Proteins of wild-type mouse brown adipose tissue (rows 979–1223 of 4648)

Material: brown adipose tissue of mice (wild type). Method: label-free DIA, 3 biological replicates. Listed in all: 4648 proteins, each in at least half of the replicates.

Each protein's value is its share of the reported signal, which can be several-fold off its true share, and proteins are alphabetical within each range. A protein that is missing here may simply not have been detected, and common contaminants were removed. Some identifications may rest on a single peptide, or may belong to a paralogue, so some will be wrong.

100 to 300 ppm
gene,accession,protein name
Hspa4l/Hspa4/Hsph1,P48722,Heat shock 70 kDa protein 4L
Naxd,Q9CZ42,ATP-dependent (S)-NAD(P)H-hydrate dehydratase
Osbpl1a,Q91XL9,Oxysterol-binding protein-related protein 1
Plpbp,Q9Z2Y8,Pyridoxal phosphate homeostasis protein
Rhot1,Q8BG51,Mitochondrial Rho GTPase 1
Tmem65,Q4VAE3,Transmembrane protein 65

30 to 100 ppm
gene name,accession,protein name
Abcb8,Q9CXJ4,Mitochondrial potassium channel ATP-binding subunit
Acad11,Q80XL6,Acyl-CoA dehydrogenase family member 11
Add1,Q9QYC0,Alpha-adducin
Adsl,P54822,Adenylosuccinate lyase
Agpat1,O35083,1-acyl-sn-glycerol-3-phosphate acyltransferase alpha
Ahsa1,Q8BK64,Activator of 90 kDa heat shock protein ATPase homolog 1
Akap1,O08715,"A-kinase anchor protein 1, mitochondrial"
Aldh3a2,P47740,Aldehyde dehydrogenase family 3 member A2
Anxa1,P10107,Annexin A1
Anxa7,Q07076,Annexin A7
Ap2s1,P62743,AP-2 complex subunit sigma
Apoa4,P06728,Apolipoprotein A-IV
Apoh,Q01339,Beta-2-glycoprotein 1
Arpc3,Q9JM76,Actin-related protein 2/3 complex subunit 3
Art3,Q8R2G4,Ecto-ADP-ribosyltransferase 3
Atp6v0a1,Q9Z1G4,V-type proton ATPase 116 kDa subunit a 1
Atpaf2,Q91YY4,ATP synthase mitochondrial F1 complex assembly factor 2
Blvra,Q9CY64,Biliverdin reductase A
Cand1,Q6ZQ38,Cullin-associated NEDD8-dissociated protein 1
Cct5,P80316,T-complex protein 1 subunit epsilon
Cct6a,P80317,T-complex protein 1 subunit zeta
Cct7,P80313,T-complex protein 1 subunit eta
Cd38,P56528,ADP-ribosyl cyclase/cyclic ADP-ribose hydrolase 1
Chchd6,Q91VN4,MICOS complex subunit Mic25
Chpt1,Q8C025,Cholinephosphotransferase 1
Clic1,Q9Z1Q5,Chloride intracellular channel protein 1
Clic4,Q9QYB1,Chloride intracellular channel protein 4
Clpx,Q9JHS4,"ATP-dependent clpX-like chaperone, mitochondrial"
Cndp2,Q9D1A2,Cytosolic non-specific dipeptidase
Cnpy2,Q9QXT0,Protein canopy homolog 2
Col4a1,P02463,Collagen alpha-1(IV) chain
Comtd1,Q8BIG7,Catechol O-methyltransferase domain-containing protein 1
Copb1,Q9JIF7,Coatomer subunit beta
Coq10b,Q3THF9,"Coenzyme Q-binding protein COQ10 homolog B, mitochondrial"
Coro1b,Q9WUM3,Coronin-1B
Cox20,Q9D7J4,"Cytochrome c oxidase assembly protein COX20, mitochondrial"
Crip1,P63254,Cysteine-rich protein 1
Cspg4,Q8VHY0,Chondroitin sulfate proteoglycan 4
Csrp2,P97314,Cysteine and glycine-rich protein 2
Cstb,Q62426,Cystatin-B
Ctnnd1,P30999,Catenin delta-1
Ctsz,Q9WUU7,Cathepsin Z
Cyrib,Q921M7,CYFIP-related Rac1 interactor B
Ddb1,Q3U1J4,DNA damage-binding protein 1
Ddx1,Q91VR5,ATP-dependent RNA helicase DDX1
Ddx5,Q61656,Probable ATP-dependent RNA helicase DDX5
Dglucy,Q8BH86,"D-glutamate cyclase, mitochondrial"
Dguok,Q9QX60,"Deoxyguanosine kinase, mitochondrial"
Dhrs1,Q99L04,Dehydrogenase/reductase SDR family member 1
Dnajc19,Q9CQV7,Mitochondrial import inner membrane translocase subunit TIM14
Dnm1/Dnm2,P39053,Dynamin-1
Dynlt3,P56387,Dynein light chain Tctex-type 3
Ecsit,Q9QZH6,"Evolutionarily conserved signaling intermediate in Toll pathway, mitochondrial"
Eif2s1,Q6ZWX6,Eukaryotic translation initiation factor 2 subunit 1
Eif3c,Q8R1B4,Eukaryotic translation initiation factor 3 subunit C
Eif4a3,Q91VC3,Eukaryotic initiation factor 4A-III
Eif4g1,Q6NZJ6,Eukaryotic translation initiation factor 4 gamma 1
Eif4h,Q9WUK2,Eukaryotic translation initiation factor 4H
Elavl1,P70372,ELAV-like protein 1
Endog,O08600,"Endonuclease G, mitochondrial"
Esyt1,Q3U7R1,Extended synaptotagmin-1
Ethe1,Q9DCM0,"Persulfide dioxygenase ETHE1, mitochondrial"
Fahd1,Q8R0F8,"Oxaloacetate tautomerase FAHD1, mitochondrial"
Fbll1,Q80WS3,RNA 2'-O-methyltransferase FBLL1
Fbn1,Q61554,Fibrillin-1
Fdx1,P46656,"Adrenodoxin, mitochondrial"
Fdxr,Q61578,"NADPH:adrenodoxin oxidoreductase, mitochondrial"
Fech,P22315,"Ferrochelatase, mitochondrial"
Fermt2,Q8CIB5,Fermitin family homolog 2
Fhl1,P97447,Four and a half LIM domains protein 1
Fis1,Q9CQ92,Mitochondrial fission 1 protein
Fkbp4,P30416,Peptidyl-prolyl cis-trans isomerase FKBP4
Fmc1,Q9CR13,Protein FMC1 homolog
Fus,P56959,RNA-binding protein FUS
Fxyd1,Q9Z239,Phospholemman
Galm,Q8K157,Galactose mutarotase
Gars1,Q9CZD3,Glycine--tRNA ligase
Gk,Q64516,Glycerol kinase
Gmps,Q3THK7,GMP synthase [glutamine-hydrolyzing]
Gnaq,P21279,Guanine nucleotide-binding protein G(q) subunit alpha
Gpt,Q8QZR5,Alanine aminotransferase 1
Gpt2/Gpt,Q8BGT5,Alanine aminotransferase 2
Gstm2/Gstm7/Gstm4,P15626,Glutathione S-transferase Mu 2
Gstm5,P48774,Glutathione S-transferase Mu 5
Gstt2,Q61133,Glutathione S-transferase theta-2
Gys2/Gys1,Q8VCB3,"Glycogen [starch] synthase, liver"
H1-1,P43275,Histone H1.1
H2-Q10/H2-D1/H2-K1,P01898,"H-2 class I histocompatibility antigen, Q10 alpha chain"
H2ac21,Q64522,Histone H2A type 2-B
H3c1/H3c2,P68433,Histone H3.1
H6pd,Q8CFX1,GDH/6PGL endoplasmic bifunctional protein
Hdac2,P70288,Histone deacetylase 2
Hdgf/Hdgfl2/Psip1/…,P51859,Hepatoma-derived growth factor
Hnrnpf,Q9Z2X1,Heterogeneous nuclear ribonucleoprotein F
Hp1bp3,Q3TEA8,Heterochromatin protein 1-binding protein 3
Iah1,Q9DB29,Isoamyl acetate-hydrolyzing esterase 1 homolog
Ighg2a,P01865,Immunoglobulin heavy constant gamma 2A
Ighm,P01872,Immunoglobulin heavy constant mu
Ilk,O55222,Scaffold protein ILK
Impa1,O55023,Inositol monophosphatase 1
Isca1,Q9D924,"Iron-sulfur cluster assembly 1 homolog, mitochondrial"
Isca2,Q9DCB8,"Iron-sulfur cluster assembly 2 homolog, mitochondrial"
Isg15,Q64339,Ubiquitin-like protein ISG15
Itpr1,P11881,"Inositol 1,4,5-trisphosphate-gated calcium channel ITPR1"
Kpnb1,P70168,Importin subunit beta-1
L2hgdh,Q91YP0,"L-2-hydroxyglutarate dehydrogenase, mitochondrial"
Lactb2,Q99KR3,Endoribonuclease LACTB2
Lamb2,Q61292,Laminin subunit beta-2
Lcp1/Pls3,Q61233,Plastin-2
Lman1,Q9D0F3,Protein ERGIC-53
Lman2,Q9DBH5,Vesicular integral-membrane protein VIP36
Lmnb2,P21619,Lamin-B2
Lta4h,P24527,Leukotriene A-4 hydrolase
Ltf,P08071,Lactotransferrin
Lyrm4,Q8K215,LYR motif-containing protein 4
Mbp,P04370,Myelin basic protein
Mcam,Q8R2Y2,Cell surface glycoprotein MUC18
Mfn2,Q80U63,Mitofusin-2
Miga2,Q8BK03,Mitoguardin 2
Mlec,Q6ZQI3,Malectin
Mmaa,Q8C7H1,"Methylmalonic aciduria type A homolog, mitochondrial"
Mpst,Q99J99,3-mercaptopyruvate sulfurtransferase
Mpv17,P19258,Mitochondrial inner membrane protein Mpv17
Mrpl11,Q9CQF0,Large ribosomal subunit protein uL11m
Mrpl18,Q9CQL5,Large ribosomal subunit protein uL18m
Mrpl22,Q8BU88,Large ribosomal subunit protein uL22m
Mrpl37,Q921S7,Large ribosomal subunit protein mL37
Mrpl38,Q8K2M0,Large ribosomal subunit protein mL38
Mrpl4,Q9DCU6,Large ribosomal subunit protein uL4m
Mrpl40,Q9Z2Q5,Large ribosomal subunit protein mL40
Mrpl47,Q8K2Y7,Large ribosomal subunit protein uL29m
Mrpl58,Q8R035,Large ribosomal subunit protein mL62
Mrps15,Q9DC71,Small ribosomal subunit protein uS15m
Mrps17,Q9CQE3,Small ribosomal subunit protein uS17m
Mrps2,Q924T2,Small ribosomal subunit protein uS2m
Mrps23,Q8VE22,Small ribosomal subunit protein mS23
Mrps26,Q80ZS3,Small ribosomal subunit protein mS26
Mrps27,Q8BK72,Small ribosomal subunit protein mS27
Mrps28,Q9CY16,Small ribosomal subunit protein bS1m
Mrps30,Q9D0G0,Large ribosomal subunit protein mL65
Mrps5,Q99N87,Small ribosomal subunit protein uS5m
Mrps9,Q9D7N3,Small ribosomal subunit protein uS9m
Msrb2,Q78J03,"Methionine-R-sulfoxide reductase B2, mitochondrial"
Mup2,P11589,Major urinary protein 2
Naa20,P61600,N-alpha-acetyltransferase 20
Nap1l4,Q78ZA7,Nucleosome assembly protein 1-like 4
Napa,Q9DB05,Alpha-soluble NSF attachment protein
Nono,Q99K48,Non-POU domain-containing octamer-binding protein
Nsdhl,Q9R1J0,"Sterol-4-alpha-carboxylate 3-dehydrogenase, decarboxylating"
Nudt13,Q8JZU0,"NAD(P)H pyrophosphatase NUDT13, mitochondrial"
Oat,P29758,"Ornithine aminotransferase, mitochondrial"
Ola1,Q9CZ30,Obg-like ATPase 1
Oxa1l,Q8BGA9,Mitochondrial inner membrane protein OXA1L
Oxsm,Q9D404,"3-oxoacyl-[acyl-carrier-protein] synthase, mitochondrial"
Pafah1b2,Q61206,Platelet-activating factor acetylhydrolase IB subunit alpha2
Pakap,O54931,PALM2-AKAP2 fusion protein
Pcbp2,Q61990,Poly(rC)-binding protein 2
Pdxk,Q8K183,Pyridoxal kinase
Pfkm,P47857,"ATP-dependent 6-phosphofructokinase, muscle type"
Pgrmc2,Q80UU9,Membrane-associated progesterone receptor component 2
Pmm2,Q9Z2M7,Phosphomannomutase 2
Poldip2,Q91VA6,Polymerase delta-interacting protein 2
Ppm1b/Ppm1a,P36993,Protein phosphatase 1B
Ppp1cb,P62141,Serine/threonine-protein phosphatase PP1-beta catalytic subunit
Ppp2r2a,Q6P1F6,Serine/threonine-protein phosphatase 2A 55 kDa regulatory subunit B alpha isoform
Prkag1,O54950,5'-AMP-activated protein kinase subunit gamma-1
Psma2,P49722,Proteasome subunit alpha type-2
Psmb3,Q9R1P1,Proteasome subunit beta type-3
Psmb8,P28063,Proteasome subunit beta type-8
Psmc4/Psmc1/Psmc5,P54775,26S proteasome regulatory subunit 6B
Psmc5,P62196,26S proteasome regulatory subunit 8
Psmd13,Q9WVJ2,26S proteasome non-ATPase regulatory subunit 13
Ptbp2,Q91Z31,Polypyrimidine tract-binding protein 2
Ptcd3,Q14C51,Small ribosomal subunit protein mS39
Ptms,Q9D0J8,Parathymosin
Ptpa,P58389,Serine/threonine-protein phosphatase 2A activator
Pura,P42669,Transcriptional activator protein Pur-alpha
Pvalb,P32848,Parvalbumin alpha
Rab21,P35282,Ras-related protein Rab-21
Rab22a,P35285,Ras-related protein Rab-22A
Rab6a/Rab6b,P35279,Ras-related protein Rab-6A
Rap1b,Q99JI6,Ras-related protein Rap-1b
Rdx,P26043,Radixin
Rpl29,P47915,Large ribosomal subunit protein eL29
Rpl37a,P61514,Large ribosomal subunit protein eL43
Rpl38,Q9JJI8,Large ribosomal subunit protein eL38
Rpn2,Q9DBG6,Dolichyl-diphosphooligosaccharide--protein glycosyltransferase subunit 2
Rras/Rras2,P10833,Ras-related protein R-Ras
Rtcb,Q99LF4,RNA-splicing ligase RtcB homolog
S100a13,P97352,Protein S100-A13
Sacm1l,Q9EP69,Phosphatidylinositol-3-phosphatase SAC1
Sar1b,Q9CQC9,Small COPII coat GTPase SAR1B
Sec61b,Q9CQS8,Protein transport protein Sec61 subunit beta
Septin2,P42208,Septin-2
Septin7,O55131,Septin-7
Serpinc1,P32261,Antithrombin-III
Sfpq,Q8VIJ6,"Splicing factor, proline- and glutamine-rich"
Sgta,Q8BJU0,Small glutamine-rich tetratricopeptide repeat-containing protein alpha
Slc27a1,Q60714,Long-chain fatty acid transport protein 1
Slirp,Q9D8T7,"SRA stem-loop-interacting RNA-binding protein, mitochondrial"
Snd1,Q78PY7,Staphylococcal nuclease domain-containing protein 1
Snrpd2,P62317,Small nuclear ribonucleoprotein Sm D2
Snrpd3,P62320,Small nuclear ribonucleoprotein Sm D3
Snx6,Q6P8X1,Sorting nexin-6
Sod1,P08228,Superoxide dismutase [Cu-Zn]
Sorbs1,Q62417,Sorbin and SH3 domain-containing protein 1
Sri,Q6P069,Sorcin
Srsf5/Srsf6/Srsf4,O35326,Serine/arginine-rich splicing factor 5
Ssr1,Q9CY50,Translocon-associated protein subunit alpha
Stim1,P70302,Stromal interaction molecule 1
Stom,P54116,Stomatin
Stoml2,Q99JB2,"Stomatin-like protein 2, mitochondrial"
Sugt1,Q9CX34,Protein SGT1 homolog
Sumo2/Sumo3,P61957,Small ubiquitin-related modifier 2
Tbrg4,Q91YM4,FAST kinase domain-containing protein 4
Tdrkh,Q80VL1,Tudor and KH domain-containing protein
Timm13,P62075,Mitochondrial import inner membrane translocase subunit Tim13
Tmco1,Q921L3,Calcium load-activated calcium channel
Tmed5,Q9CXE7,Transmembrane emp24 domain-containing protein 5
Tmed9,Q99KF1,Transmembrane emp24 domain-containing protein 9
Tmem126a,Q9D8Y1,Transmembrane protein 126A
Tmem126b,Q9D1R1,"Complex I assembly factor TMEM126B, mitochondrial"
Tmpo,Q61029,"Lamina-associated polypeptide 2, isoforms beta/delta/epsilon/gamma"
Tmprss13,Q5U405,Transmembrane protease serine 13
Tmtc3,Q8BRH0,Protein O-mannosyl-transferase TMTC3
Tns3/Tns2,Q5SSZ5,Tensin-3
Tpd52l2,Q9CYZ2,Tumor protein D54
Trarg1,Q8C838,Trafficking regulator of GLUT4 1
Ttc38,A3KMP2,Tetratricopeptide repeat protein 38
Ube2d3,P61079,Ubiquitin-conjugating enzyme E2 D3
Uqcc1,Q9CWU6,Ubiquinol-cytochrome c reductase complex assembly factor 1
Urod,P70697,Uroporphyrinogen decarboxylase
Vamp3,P63024,Vesicle-associated membrane protein 3
Vat1,Q62465,Synaptic vesicle membrane protein VAT-1 homolog
Vps29,Q9QZ88,Vacuolar protein sorting-associated protein 29
Vtn,P29788,Vitronectin
Vwa5a,Q99KC8,von Willebrand factor A domain-containing protein 5A
Wars1,P32921,"Tryptophan--tRNA ligase, cytoplasmic"
Ywhah,P68510,14-3-3 protein eta